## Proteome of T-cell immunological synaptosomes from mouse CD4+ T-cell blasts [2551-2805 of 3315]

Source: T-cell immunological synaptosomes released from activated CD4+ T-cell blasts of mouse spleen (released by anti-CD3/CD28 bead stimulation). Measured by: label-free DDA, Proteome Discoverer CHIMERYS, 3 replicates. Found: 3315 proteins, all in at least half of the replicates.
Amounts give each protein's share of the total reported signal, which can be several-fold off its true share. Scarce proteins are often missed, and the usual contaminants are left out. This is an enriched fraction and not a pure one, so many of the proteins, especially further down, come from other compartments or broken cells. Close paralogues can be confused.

2551. Pin1; 5.8 ppm, known location: nucleus and cytoplasm
2552. Gbp3; 5.8 ppm, known location: cytoplasm and perinuclear region
2553. Mrps11; 5.7 ppm, known location: mitochondrion
2554. Paxbp1; 5.7 ppm, known location: nucleus
2555. Tnk2; 5.7 ppm, known location: cell membrane and nucleus
2556. Wdr26; 5.7 ppm, known location: cytoplasm and nucleus
2557. Ei24; 5.7 ppm, known location: nucleus and cytoplasm
2558. Rilpl1; 5.7 ppm, known location: cytoplasm and cytosol
2559. Paip2b; 5.7 ppm
2560. Slc5a6; 5.7 ppm, known location: cell membrane and apical cell membrane
2561. Abcg1; 5.6 ppm, known location: endoplasmic reticulum and Golgi
2562. Acsf2; 5.6 ppm, known location: mitochondrion
2563. Fkbp2; 5.6 ppm, known location: endoplasmic reticulum
2564. Sh3glb1; 5.6 ppm, known location: cytoplasm and Golgi
2565. Pdlim5; 5.6 ppm, known location: postsynaptic density and presynapse
2566. Stag2; 5.6 ppm, known location: nucleus and chromosome
2567. Ndrg2; 5.6 ppm, known location: cytoplasm and perinuclear region
2568. Trappc13; 5.6 ppm
2569. Ptcd3; 5.6 ppm, known location: mitochondrion
2570. Acadm; 5.6 ppm, known location: mitochondrion
2571. Ddx54; 5.6 ppm, known location: nucleus and nucleolus
2572. Rabggta; 5.6 ppm
2573. Wdhd1; 5.6 ppm, known location: nucleus and nucleoplasm
2574. Eno3; 5.6 ppm, known location: cytoplasm
2575. Hccs; 5.5 ppm, known location: mitochondrion and membrane
2576. Fbxo3; 5.5 ppm, known location: nucleus
2577. Nolc1; 5.5 ppm, known location: nucleus and nucleolus
2578. Ubap2l; 5.5 ppm, known location: nucleus and chromosome
2579. Mrps34; 5.5 ppm, known location: mitochondrion
2580. Rab37; 5.5 ppm, known location: cytoplasmic vesicle and cell projection
2581. Ifi30; 5.5 ppm, known location: secreted and lysosome
2582. Rbm25; 5.5 ppm, known location: nucleus and cytoplasm
2583. Arap2; 5.5 ppm, known location: cytoplasm
2584. Clasp1; 5.4 ppm, known location: cytoplasm and cytoskeleton
2585. Wbp2; 5.4 ppm, known location: cytoplasm and nucleus
2586. Ddx47; 5.4 ppm, known location: nucleus and nucleolus
2587. Ptp4a1; 5.4 ppm, known location: cell membrane and early endosome
2588. Ric8a; 5.4 ppm, known location: cytoplasm and cell cortex
2589. Opa1; 5.4 ppm, known location: mitochondrion
2590. Phip; 5.4 ppm, known location: nucleus
2591. Peli1; 5.4 ppm, known location: chromosome
2592. Sec62; 5.4 ppm, known location: endoplasmic reticulum
2593. Chic2; 5.4 ppm, known location: membrane and Golgi
2594. Stim1; 5.4 ppm, known location: cell membrane and endoplasmic reticulum
2595. Ccnb2; 5.4 ppm
2596. Gtpbp4; 5.4 ppm, known location: nucleus and nucleolus
2597. Tmem87a; 5.3 ppm, known location: cell membrane and Golgi
2598. Unc119; 5.3 ppm, known location: cytoplasm and cytoskeleton
2599. Gmppb; 5.3 ppm, known location: cytoplasm
2600. Rdh11; 5.3 ppm, known location: endoplasmic reticulum
2601. Susd3; 5.3 ppm, known location: cell membrane
2602. Triobp; 5.3 ppm, known location: nucleus and cytoplasm
2603. Csnk1g2; 5.3 ppm, known location: cytoplasm and cell cortex
2604. Rbl2; 5.3 ppm, known location: nucleus
2605. Mrpl9; 5.3 ppm, known location: mitochondrion
2606. Tbc1d8b; 5.3 ppm, known location: cytoplasm and cytosol
2607. Urod; 5.3 ppm, known location: cytoplasm and cytosol
2608. Atad2; 5.3 ppm, known location: nucleus
2609. Znf622; 5.3 ppm, known location: cytoplasm and nucleus
2610. Pmpcb; 5.3 ppm, known location: mitochondrion
2611. Nmnat1; 5.3 ppm, known location: nucleus and cytoplasm
2612. Plrg1; 5.2 ppm, known location: nucleus
2613. Naa25; 5.2 ppm, known location: cytoplasm
2614. Fgr; 5.2 ppm, known location: cell membrane and cell projection
2615. Yme1l1; 5.2 ppm, known location: mitochondrion
2616. Yif1b; 5.2 ppm, known location: endoplasmic reticulum and Golgi
2617. Pex6; 5.2 ppm, known location: cytoplasm and cytosol
2618. Aurkb; 5.2 ppm, known location: nucleus and chromosome
2619. Tssc4; 5.2 ppm, known location: nucleus and cytoplasm
2620. Cd274; 5.1 ppm, known location: cell membrane and early endosome membrane
2621. Hmg20a; 5.1 ppm, known location: nucleus
2622. Cox6c; 5.1 ppm, known location: mitochondrion
2623. Nucb1; 5.1 ppm, known location: Golgi and cytoplasm
2624. Lsm3; 5.1 ppm, known location: nucleus
2625. Pum1; 5.1 ppm, known location: cytoplasm and p-body
2626. Actr10; 5.1 ppm, known location: cytoplasm and cytoskeleton
2627. Trim21; 5.1 ppm, known location: cytoplasm and cytoplasmic vesicle
2628. Jup; 5.1 ppm, known location: cell junction and adherens junction
2629. Adam19; 5 ppm, known location: membrane
2630. Lyrm4; 5 ppm, known location: mitochondrion and nucleus
2631. Matr3; 5 ppm, known location: nucleus
2632. Aimp1; 5 ppm, known location: nucleus and cytoplasm
2633. Enpp1; 5 ppm, known location: cell membrane and basolateral cell membrane
2634. Hmgcl; 5 ppm, known location: mitochondrion and peroxisome
2635. Ybx3; 5 ppm, known location: cytoplasm and nucleus
2636. Atp5mg; 5 ppm, known location: mitochondrion
2637. Heatr3; 5 ppm
2638. Usp46; 5 ppm, known location: cytoplasm
2639. Apeh; 5 ppm, known location: cytoplasm
2640. Apex1; 5 ppm, known location: nucleus and nucleolus
2641. Dnm1l; 5 ppm, known location: cytoplasm and cytosol
2642. Nrp1; 5 ppm, known location: mitochondrion and cell membrane
2643. Galk2; 4.9 ppm
2644. Rbbp4; 4.9 ppm, known location: nucleus and chromosome
2645. Mapkapk3; 4.9 ppm, known location: nucleus and cytoplasm
2646. Faf1; 4.9 ppm, known location: nucleus
2647. Agk; 4.8 ppm, known location: mitochondrion
2648. Sirt2; 4.8 ppm, known location: nucleus and cytoplasm
2649. Alad; 4.8 ppm, known location: cytoplasm and cytosol
2650. Dnttip2; 4.8 ppm, known location: nucleus and nucleolus
2651. Man2b2; 4.8 ppm, known location: secreted
2652. Gnl3l; 4.8 ppm, known location: nucleus and nucleolus
2653. Rabl3; 4.8 ppm
2654. Rspry1; 4.8 ppm, known location: secreted
2655. Sf3a2; 4.8 ppm, known location: nucleus
2656. Abracl; 4.8 ppm
2657. Usp12; 4.8 ppm, known location: nucleus and cytoplasm
2658. Ppm1g; 4.7 ppm, known location: nucleus and membrane
2659. Cux1; 4.7 ppm, known location: Golgi
2660. Bles03; 4.7 ppm
2661. Il4r; 4.7 ppm, known location: cell membrane and secreted
2662. Pgp; 4.7 ppm
2663. Adpgk; 4.7 ppm, known location: secreted
2664. Bnip1; 4.7 ppm, known location: endoplasmic reticulum and mitochondrion
2665. Serhl; 4.7 ppm, known location: cytoplasm and perinuclear region
2666. Naa20; 4.7 ppm, known location: cytoplasm and nucleus
2667. Map2k4; 4.7 ppm, known location: cytoplasm and nucleus
2668. Gpaa1; 4.7 ppm, known location: endoplasmic reticulum
2669. Tbl3; 4.7 ppm, known location: nucleus and nucleolus
2670. Ppp2ca; 4.6 ppm, known location: cytoplasm and nucleus
2671. Clybl; 4.6 ppm, known location: mitochondrion
2672. Cnpy4; 4.6 ppm, known location: secreted
2673. Ubac2; 4.6 ppm, known location: endoplasmic reticulum
2674. Hspe1; 4.6 ppm, known location: mitochondrion
2675. Ube2d2; 4.6 ppm
2676. Kri1; 4.6 ppm
2677. Dcaf1; 4.6 ppm, known location: cytoplasm and nucleus
2678. Gpr132; 4.6 ppm, known location: cell membrane
2679. Ambra1; 4.6 ppm, known location: endoplasmic reticulum and cytoplasm
2680. Ppic; 4.6 ppm, known location: cytoplasm
2681. Smad2; 4.6 ppm, known location: cytoplasm and nucleus
2682. Uck2; 4.5 ppm
2683. Dcp2; 4.5 ppm, known location: cytoplasm and p-body
2684. Pard6b; 4.5 ppm, known location: cytoplasm and cell membrane
2685. Cpsf1; 4.5 ppm, known location: nucleus and nucleoplasm
2686. Xpot; 4.5 ppm, known location: nucleus and cytoplasm
2687. Ubtd1; 4.5 ppm
2688. Nxf1; 4.5 ppm, known location: nucleus and nucleoplasm
2689. Oard1; 4.5 ppm, known location: nucleus and nucleoplasm
2690. Metap1; 4.5 ppm, known location: cytoplasm
2691. Nup62; 4.5 ppm, known location: nucleus and nuclear pore complex
2692. Cip2a; 4.5 ppm, known location: cytoplasm and chromosome
2693. Pdk3; 4.5 ppm, known location: mitochondrion
2694. Exoc5; 4.4 ppm, known location: cytoplasm and midbody
2695. Ctdsp2; 4.4 ppm, known location: nucleus
2696. Abhd17b; 4.4 ppm, known location: cell membrane and recycling endosome membrane
2697. Kdm1a; 4.4 ppm, known location: nucleus and chromosome
2698. Hnrnpdl; 4.4 ppm, known location: nucleus and cytoplasm
2699. Ttc39b; 4.4 ppm
2700. Fnta; 4.4 ppm
2701. Cul2; 4.4 ppm, known location: nucleus
2702. Sart3; 4.4 ppm, known location: nucleus and nucleoplasm
2703. Timm50; 4.4 ppm, known location: mitochondrion
2704. Wdr33; 4.4 ppm, known location: nucleus
2705. Naga; 4.4 ppm, known location: lysosome
2706. Pik3c3; 4.4 ppm, known location: midbody and late endosome
2707. Strada; 4.4 ppm, known location: nucleus and cytoplasm
2708. Nhlrc2; 4.3 ppm, known location: cytoplasm and cytosol
2709. Glrx; 4.3 ppm, known location: cytoplasm
2710. Gng2; 4.3 ppm, known location: cell membrane
2711. Alg5; 4.3 ppm, known location: endoplasmic reticulum
2712. Rnf20; 4.3 ppm, known location: nucleus
2713. Map2k3; 4.3 ppm
2714. Myadm; 4.3 ppm, known location: membrane
2715. Ctss; 4.3 ppm, known location: lysosome and secreted
2716. Map1lc3b; 4.3 ppm, known location: cytoplasmic vesicle and autophagosome membrane
2717. Dpp9; 4.3 ppm, known location: cytoplasm and cytosol
2718. Aldh7a1; 4.3 ppm, known location: cytoplasm and cytosol
2719. Isg20; 4.3 ppm, known location: nucleus and nucleolus
2720. Rps27l; 4.3 ppm
2721. Thbs1; 4.3 ppm, known location: secreted and cell surface
2722. Srp68; 4.3 ppm, known location: cytoplasm and nucleus
2723. Mtss1; 4.3 ppm, known location: cytoplasm and cytoskeleton
2724. Adk; 4.3 ppm, known location: nucleus and cytoplasm
2725. Nop53; 4.3 ppm, known location: nucleus and nucleolus
2726. Asf1a; 4.3 ppm, known location: nucleus and chromosome
2727. Sucla2; 4.2 ppm, known location: mitochondrion
2728. Peak1; 4.2 ppm, known location: cytoplasm and cytoskeleton
2729. Tfam; 4.2 ppm, known location: mitochondrion and nucleus
2730. Ptp4a3; 4.2 ppm, known location: cell membrane and early endosome
2731. Msto1; 4.2 ppm, known location: mitochondrion and cytoplasm
2732. Gclc; 4.2 ppm
2733. Rbm12b2; 4.2 ppm
2734. U2af1; 4.2 ppm, known location: nucleus
2735. Hells; 4.2 ppm, known location: nucleus
2736. Dnajc8; 4.2 ppm, known location: nucleus
2737. Ube2q1; 4.2 ppm, known location: nucleus and cell projection
2738. Cdc27; 4.2 ppm, known location: nucleus and cytoplasm
2739. Clptm1; 4.1 ppm, known location: membrane
2740. Lactb; 4.1 ppm, known location: mitochondrion
2741. Rab32; 4.1 ppm, known location: mitochondrion and cytoplasmic vesicle
2742. Txndc5; 4.1 ppm, known location: endoplasmic reticulum
2743. Tmx1; 4.1 ppm, known location: endoplasmic reticulum and mitochondrion
2744. Rida; 4.1 ppm, known location: cytoplasm and nucleus
2745. Ints11; 4.1 ppm, known location: nucleus and cytoplasm
2746. Atp5mf; 4.1 ppm, known location: mitochondrion
2747. Xpo4; 4.1 ppm, known location: cytoplasm and nucleus
2748. Fhl3; 4.1 ppm, known location: nucleus and cytoplasm
2749. Cluh; 4.1 ppm, known location: cytoplasm and cytoplasmic granule
2750. Afg3l2; 4.1 ppm, known location: mitochondrion
2751. Tmem33; 4.1 ppm, known location: endoplasmic reticulum and melanosome
2752. Gyg1; 4 ppm, known location: cytoplasm and nucleus
2753. Gar1; 4 ppm, known location: nucleus and nucleolus
2754. Eomes; 4 ppm, known location: nucleus
2755. Trim56; 4 ppm, known location: cytoplasm
2756. Slc12a6; 3.9 ppm, known location: cell membrane and basolateral cell membrane
2757. Klra1; 3.9 ppm, known location: membrane
2758. Snrnp40; 3.9 ppm, known location: nucleus
2759. Mettl13; 3.9 ppm, known location: cytoplasm and nucleus
2760. Tacc3; 3.9 ppm, known location: cytoplasm and cytoskeleton
2761. Hadh; 3.9 ppm, known location: mitochondrion and nucleus
2762. Arrb1; 3.9 ppm, known location: cytoplasm and nucleus
2763. Safb2; 3.9 ppm, known location: cytoplasm and nucleus
2764. Rnf2; 3.9 ppm, known location: nucleus and cytoplasm
2765. Cebpz; 3.9 ppm, known location: nucleus
2766. Trappc4; 3.9 ppm, known location: postsynaptic cell membrane and Golgi
2767. Lrba; 3.9 ppm, known location: cell membrane and endoplasmic reticulum
2768. Pex16; 3.9 ppm, known location: peroxisome
2769. Mettl1; 3.9 ppm, known location: nucleus
2770. Atp6v1d; 3.9 ppm, known location: membrane and cytoplasmic vesicle
2771. Safb; 3.9 ppm, known location: nucleus
2772. Clns1a; 3.9 ppm, known location: cytoplasm and cytosol
2773. Akap13; 3.8 ppm, known location: cytoplasm and cytosol
2774. Top3b; 3.8 ppm
2775. Pin4; 3.8 ppm, known location: nucleus and nucleolus
2776. Rapgef2; 3.8 ppm, known location: cytoplasm and perinuclear region
2777. Trabd; 3.8 ppm
2778. Nup214; 3.8 ppm, known location: nucleus and nuclear pore complex
2779. Ngly1; 3.8 ppm, known location: cytoplasm
2780. Mrps22; 3.8 ppm, known location: mitochondrion
2781. Gpx3; 3.8 ppm, known location: secreted
2782. Nfyc; 3.8 ppm, known location: nucleus
2783. Lum; 3.8 ppm, known location: secreted and extracellular space
2784. Dlgap5; 3.8 ppm, known location: nucleus and cytoplasm
2785. Ltn1; 3.8 ppm, known location: cytoplasm and cytosol
2786. Trmt1l; 3.7 ppm, known location: nucleus and nucleolus
2787. Nudt2; 3.7 ppm
2788. Eif1ax; 3.7 ppm, known location: cytoplasm
2789. Gemin2; 3.7 ppm, known location: nucleus and gem
2790. Uvrag; 3.7 ppm, known location: late endosome and lysosome
2791. Usp6nl; 3.7 ppm, known location: Golgi and cytoplasmic vesicle
2792. Tnfrsf14; 3.7 ppm, known location: cell membrane
2793. Dcaf7; 3.7 ppm, known location: cytoplasm and nucleus
2794. Snw1; 3.7 ppm, known location: nucleus
2795. Ovca2; 3.7 ppm
2796. Itpr3; 3.7 ppm, known location: endoplasmic reticulum and cytoplasmic vesicle
2797. Skic8; 3.7 ppm, known location: nucleus and cytoplasm
2798. Eri1; 3.7 ppm, known location: cytoplasm and nucleus
2799. Arl2; 3.7 ppm, known location: mitochondrion and cytoplasm
2800. B4galt1; 3.7 ppm, known location: Golgi and cell membrane
2801. Gna15; 3.6 ppm
2802. Trmt112; 3.6 ppm, known location: nucleus and nucleoplasm
2803. Marcks; 3.6 ppm, known location: cell membrane and cytoplasm
2804. Tnip2; 3.6 ppm, known location: cytoplasm
2805. Mia2; 3.6 ppm, known location: endoplasmic reticulum